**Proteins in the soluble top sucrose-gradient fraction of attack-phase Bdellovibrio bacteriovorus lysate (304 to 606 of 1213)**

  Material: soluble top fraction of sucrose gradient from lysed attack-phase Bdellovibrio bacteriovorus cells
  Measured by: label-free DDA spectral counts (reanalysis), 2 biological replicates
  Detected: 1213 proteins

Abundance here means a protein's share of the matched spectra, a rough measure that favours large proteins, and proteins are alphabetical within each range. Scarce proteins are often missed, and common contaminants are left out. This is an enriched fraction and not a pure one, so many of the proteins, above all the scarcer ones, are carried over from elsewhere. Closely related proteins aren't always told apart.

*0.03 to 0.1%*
Gene,Protein name
argS,Arginine--tRNA ligase
asd,Aspartate-semialdehyde dehydrogenase
aspS,Aspartate--tRNA(Asp/Asn) ligase
atpF,ATP synthase subunit b
atpH,ATP synthase subunit delta
AZI86_06880,Transcription factor CBF/NF-Y/archaeal histone domain-containing protein
AZI86_14930,Long-chain-fatty-acid--CoA ligase
AZI87_00210,Asparaginase
AZI87_17250,UDP-glucose 4-epimerase
B9G79_00070,peptidylprolyl isomerase
B9G79_00075,Survival protein SurA
B9G79_00170,R3H domain-containing protein
B9G79_00420,Acetyl-CoA carboxylase biotin carboxyl carrier protein subunit
B9G79_00515,O-linked GlcNAc transferase
B9G79_00555,Transcriptional regulator
B9G79_00645,Organic solvent ABC transporter substrate-binding protein
B9G79_00680,Cystathionine beta-synthase
B9G79_00780,Uncharacterized protein
B9G79_00790,Uncharacterized protein
B9G79_00800,Uncharacterized protein
B9G79_00860,diguanylate cyclase
B9G79_00875,arsenite-transporting ATPase
B9G79_00885,Glutamate--cysteine ligase
B9G79_00900,Uncharacterized protein
B9G79_01190,JmjC domain-containing protein
B9G79_01420,Transcription elongation factor GreA/GreB C-terminal domain-containing protein
B9G79_01555,PLD phosphodiesterase domain-containing protein
B9G79_01630,Pyruvate carboxylase subunit A
B9G79_01655,YkuD domain-containing protein
B9G79_01720,Uncharacterized protein
B9G79_01780,4-hydroxyphenylpyruvate dioxygenase
B9G79_01815,Phenylalanine 4-monooxygenase
B9G79_01870,Thioredoxin peroxidase
B9G79_02115,adenosine deaminase
B9G79_02150,protein-glutamate O-methyltransferase
B9G79_02160,Prolyl oligopeptidase
B9G79_02220,Coproporphyrinogen-III oxidase
B9G79_02230,DNA-binding response regulator
B9G79_02290,Agmatinase
B9G79_02685,Alginate export domain-containing protein
B9G79_02755,DNA 3'-5' helicase
B9G79_02800,Flagellar protein FliL
B9G79_02810,Flagellar motor switch protein FliN
B9G79_02855,RNA polymerase sigma factor
B9G79_02905,histidine kinase
B9G79_02910,Uncharacterized protein
B9G79_02955,2Fe-2S ferredoxin
B9G79_02965,SAM-dependent methyltransferase
B9G79_03075,Peptidase S74
B9G79_03090,Pseudouridylate synthase
B9G79_03135,Chemotaxis protein MotB
B9G79_03265,Hypoxanthine phosphoribosyltransferase
B9G79_03385,Universal stress protein
B9G79_03450,PA14 domain-containing protein
B9G79_03545,Lipoprotein ABC transporter permease
B9G79_03580,Transferase
B9G79_03680,Exonuclease
B9G79_03730,Lipoprotein
B9G79_03735,Lysophospholipase
B9G79_03755,Alanine racemase
B9G79_03920,Lipid/polyisoprenoid-binding YceI-like domain-containing protein
B9G79_04295,Orotidine 5'-phosphate decarboxylase
B9G79_04300,RNA methyltransferase
B9G79_04485,50S ribosomal protein L30
B9G79_04535,Thiol:disulfide interchange protein
B9G79_04635,Acyl-CoA dehydrogenase
B9G79_04660,Mannose-6-phosphate isomerase
B9G79_04680,Uncharacterized protein
B9G79_04790,Transcriptional regulator
B9G79_04795,D-3-phosphoglycerate dehydrogenase
B9G79_04820,BolA family transcriptional regulator
B9G79_04875,Cell wall surface anchor family protein
B9G79_04915,DNA topoisomerase (ATP-hydrolyzing)
B9G79_04945,Aspartate ammonia-lyase
B9G79_05105,CheW-like domain-containing protein
B9G79_05350,Probable periplasmic serine endoprotease DegP-like
B9G79_05500,Biotin synthetase
B9G79_05510,Phosphate regulon protein
B9G79_05555,Myristoyl transferase
B9G79_05610,Transglycosylase SLT domain-containing protein
B9G79_05670,Prepilin-type cleavage/methylation domain-containing protein
B9G79_05750,Amidase
B9G79_05810,Uncharacterized protein
B9G79_05855,Uncharacterized protein
B9G79_05875,Lipoprotein
B9G79_06100,Serine/threonine protein phosphatase
B9G79_06105,Adenylate/guanylate cyclase domain-containing protein
B9G79_06280,Signale peptide
B9G79_06505,Aminopeptidase
B9G79_06530,Magnesium transporter MgtE
B9G79_06625,PilZ domain-containing protein
B9G79_06675,Dipeptidyl anminopeptidase
B9G79_06785,Transcriptional regulator
B9G79_06840,Asparaginase
B9G79_06925,Thioredoxin
B9G79_06975,PpiC domain-containing protein
B9G79_07030,UvrABC system protein A
B9G79_07045,Phenol 2-monooxygenase
B9G79_07115,Integral HD domain-containing protein
B9G79_07180,histidine kinase
B9G79_07285,Uncharacterized protein
B9G79_07295,PhoD-like phosphatase metallophosphatase domain-containing protein
B9G79_07685,Band 7 domain-containing protein
B9G79_07880,Carbonic anhydrase
B9G79_08150,TIGR01777 family protein
B9G79_08230,Protease SohB
B9G79_08345,2-nitropropane dioxygenase
B9G79_08380,Nitroreductase family protein
B9G79_08655,Porin
B9G79_08660,Succinyl-CoA--3-ketoacid-CoA transferase
B9G79_08665,Succinyl-CoA--3-ketoacid-CoA transferase
B9G79_08675,DUF4097 domain-containing protein
B9G79_08875,Biopolymer transporter Tol
B9G79_08950,Lipoprotein
B9G79_09005,Thiamine pyrimidine synthase
B9G79_09055,3-oxoacyl-[acyl-carrier-protein] synthase 2
B9G79_09075,Uncharacterized protein
B9G79_09240,Oxidoreductase
B9G79_09250,Pseudouridylate synthase
B9G79_09265,Probable transcriptional regulatory protein B9G79_09265
B9G79_09395,Uncharacterized protein
B9G79_09635,NtrC family transcriptional regulator
B9G79_09725,Chemotaxis protein
B9G79_09735,Glucose-1-phosphate thymidylyltransferase
B9G79_09745,Glycosyltransferase
B9G79_09780,phosphatidylserine decarboxylase
B9G79_10020,Lipoprotein
B9G79_10155,Murein peptide amidase A
B9G79_10160,"2,3,4,5-tetrahydropyridine-2,6-dicarboxylate N-succinyltransferase"
B9G79_10180,Multidrug ABC transporter substrate-binding protein
B9G79_10610,Phosphate ABC transporter ATP-binding protein
B9G79_10625,Phosphate-binding protein
B9G79_10630,histidine kinase
B9G79_10745,diphosphomevalonate decarboxylase
B9G79_10815,Molybdopterin oxidoreductase
B9G79_10820,Cytochrome c domain-containing protein
B9G79_10890,protein-secreting ATPase
B9G79_10895,General secretion pathway protein F
B9G79_10910,Type II secretion system core protein G
B9G79_11055,Dolichyl-phosphate beta-D-mannosyltransferase
B9G79_11285,Pilus assembly protein PilC
B9G79_11290,Twitching motility protein PilT
B9G79_11305,Riboflavin biosynthesis protein
B9G79_11335,DUF3108 domain-containing protein
B9G79_11355,Oxidoreductase
B9G79_11360,Acyl-[acyl-carrier-protein]--UDP-N-acetylglucosamine O-acyltransferase
B9G79_11415,Adventurous gliding motility protein R
B9G79_11440,AgmX/PglI C-terminal domain-containing protein
B9G79_11460,Chemotaxis protein
B9G79_11495,Aspartate aminotransferase
B9G79_11500,Phosphoglycerate dehydrogenase
B9G79_11555,Lipoprotein
B9G79_11685,Glycosyl transferase family 1
B9G79_12215,Uncharacterized protein
B9G79_12220,Uncharacterized protein
B9G79_12305,MBL fold metallo-hydrolase
B9G79_12310,Crp/Fnr family transcriptional regulator
B9G79_12340,ATP-dependent Clp protease ATP-binding subunit ClpA
B9G79_12465,Isocitrate dehydrogenase
B9G79_12565,DNA starvation/stationary phase protection protein
B9G79_12825,Uncharacterized protein
B9G79_12880,MotA/TolQ/ExbB proton channel domain-containing protein
B9G79_12900,Transcriptional regulator
B9G79_12920,Cytochrome c domain-containing protein
B9G79_13010,Iron-sulfur cluster carrier protein
B9G79_13110,Methionine ABC transporter ATP-binding protein
B9G79_13140,Uncharacterized protein
B9G79_13240,Uncharacterized protein
B9G79_13245,Peptidase M16
B9G79_13250,Peptidase M16
B9G79_13260,"L,D-TPase catalytic domain-containing protein"
B9G79_13475,Galactokinase
B9G79_13510,NOL1/NOP2/Sun domain family member 4
B9G79_13520,DNA-binding response regulator
B9G79_13575,Polyisoprenoid-binding protein
B9G79_13625,ABC transporter ATP-binding protein
B9G79_13690,Dienelactone hydrolase
B9G79_13710,Hydrolase
B9G79_13820,RNA methyltransferase
B9G79_13990,Cytochrome c domain-containing protein
B9G79_14200,Fimbrial assembly protein
B9G79_14255,Signal peptidase I
B9G79_14305,ABC transporter ATP-binding protein
B9G79_14330,FHA domain-containing protein
B9G79_14350,Tetratricopeptide repeat protein
B9G79_14545,EfeO-type cupredoxin-like domain-containing protein
B9G79_14555,Uncharacterized protein
B9G79_14565,HEPN domain-containing protein
B9G79_14670,PilZ domain-containing protein
B9G79_14775,Esterase
B9G79_14790,Sugar kinase
B9G79_15120,Chemotaxis protein
B9G79_15210,Methyltransferase
B9G79_15215,Hemolysin
B9G79_15220,Uncharacterized protein
B9G79_15255,Uncharacterized protein
B9G79_15300,VWFA domain-containing protein
B9G79_15305,Aspartate aminotransferase
B9G79_15510,histidine kinase
B9G79_15550,DNA-binding response regulator
B9G79_15580,SigmaB regulation protein RsbU
B9G79_15600,Octaprenyl diphosphate synthase
B9G79_15750,Glutathione peroxidase
B9G79_15960,FHA domain-containing protein
B9G79_16030,Porin
B9G79_16060,2-oxoglutarate-dependent ethylene/succinate-forming enzyme
B9G79_16175,Major outer membrane protein
B9G79_16195,Ubiquinone biosynthesis protein
B9G79_16200,LysR family transcriptional regulator
B9G79_16305,Cell wall-binding protein associated metalloendopeptidase
B9G79_16310,Protein phosphatase
B9G79_16465,Methyltransferase
B9G79_16630,Peptidyl-prolyl cis-trans isomerase
B9G79_16645,Uncharacterized protein
B9G79_16825,Response regulator
B9G79_16840,Alpha-2-macroglobulin
B9G79_16845,Superoxide dismutase
B9G79_16885,Cytochrome c oxidase subunit 1
B9G79_16890,Cytochrome c oxidase subunit 2
B9G79_16915,3-oxoacyl-ACP reductase
B9G79_16945,Outer membrane protein assembly factor BamE domain-containing protein
B9G79_17005,Methyl-accepting transducer domain-containing protein
B9G79_17160,DNA-binding response regulator
B9G79_17225,Uncharacterized protein
B9G79_17260,Uncharacterized protein
B9G79_17325,Geranyl transferase
B9G79_17365,Scaffold protein Nfu/NifU N-terminal domain-containing protein
B9G79_17370,Cysteine desulfurase
B9G79_17385,Fe-S cluster assembly protein SufB
B9G79_17415,Translocation protein TolB
B9G79_17455,Peptidase S41
B9G79_17480,DUF481 domain-containing protein
B9G79_17500,UvrABC system protein A
B9G79_17620,Aspartokinase
B9G79_17720,Pilus assembly protein TadA
B9G79_17820,tRNA-specific adenosine deaminase
B9G79_17825,Peptidase C1A papain C-terminal domain-containing protein
B9G79_17835,Uncharacterized protein
B9G79_17925,LysM domain-containing protein
B9G79_18020,Tetratricopeptide repeat protein
carB,Carbamoyl phosphate synthase large subunit
cmk,Cytidylate kinase
der,GTPase Der
efp,Elongation factor P
eno,Enolase
fliC4,Flagellin
fmt,Methionyl-tRNA formyltransferase
frr,Ribosome-recycling factor
ftsH,ATP-dependent zinc metalloprotease FtsH
fumC,Fumarate hydratase class II
gatB,Aspartyl/glutamyl-tRNA(Asn/Gln) amidotransferase subunit B
glmM,Phosphoglucosamine mutase
ihfA,Integration host factor subunit alpha
ileS,Isoleucine--tRNA ligase
infC,Translation initiation factor IF-3
kdsB,3-deoxy-manno-octulosonate cytidylyltransferase
ligA,DNA ligase
lysS,Lysine--tRNA ligase
menD,2-succinyl-5-enolpyruvyl-6-hydroxy-3-cyclohexene-1-carboxylate synthase
mreB,Cell shape-determining protein MreB
msrA,Peptide methionine sulfoxide reductase MsrA
nuoI,NADH-quinone oxidoreductase subunit I
pheS,Phenylalanine--tRNA ligase alpha subunit
pheT,Phenylalanine--tRNA ligase beta subunit
polA,DNA polymerase I
ppa,Inorganic pyrophosphatase
ppk,Polyphosphate kinase
prfA,Peptide chain release factor 1
prfB,Peptide chain release factor 2
priA,Replication restart protein PriA
proS,Proline--tRNA ligase
pyrH,Uridylate kinase
rbfA,Ribosome-binding factor A
recA,Protein RecA
ribB,"3,4-dihydroxy-2-butanone 4-phosphate synthase"
rplC,Large ribosomal subunit protein uL3
rplI,Large ribosomal subunit protein bL9
rplK,Large ribosomal subunit protein uL11
rplN,Large ribosomal subunit protein uL14
rplO,Large ribosomal subunit protein uL15
rplQ,Large ribosomal subunit protein bL17
rplT,Large ribosomal subunit protein bL20
rplU,Large ribosomal subunit protein bL21
rplX,Large ribosomal subunit protein uL24
rpmF,Large ribosomal subunit protein bL32
rpmI,Large ribosomal subunit protein bL35
rpoA,DNA-directed RNA polymerase subunit alpha
rpsC,Small ribosomal subunit protein uS3
rpsF,Small ribosomal subunit protein bS6
rpsG,Small ribosomal subunit protein uS7
rpsK,Small ribosomal subunit protein uS11
rpsO,Small ribosomal subunit protein uS15
rpsR,Small ribosomal subunit protein bS18
rpsU,Small ribosomal subunit protein bS21
secD,Protein translocase subunit SecD
sfsA,Sugar fermentation stimulation protein homolog
sigA,RNA polymerase sigma factor SigA
spoVG,Putative septation protein SpoVG
tal,Probable transaldolase
thrS,Threonine--tRNA ligase
top6B,Type 2 DNA topoisomerase 6 subunit B
valS,Valine--tRNA ligase
ychF,Ribosome-binding ATPase YchF